Uncharacterized protein (EMIHUDRAFT_432610), Emiliania huxleyi [R1E1B6]

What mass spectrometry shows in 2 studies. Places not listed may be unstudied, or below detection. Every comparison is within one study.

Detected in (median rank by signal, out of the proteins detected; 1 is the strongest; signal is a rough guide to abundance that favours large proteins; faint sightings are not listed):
  cultured cells — #740 of 2300 (2 studies, 650 to 830)

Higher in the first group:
  100 nM HHQ vs DMSO control [Emiliania huxleyi cultures]: 1.5-fold (n=4)
  100 ng/ml HHQ vs DMSO vehicle control [axenic Emiliania huxleyi CCMP2090 cultures]: 2.2-fold (n=4)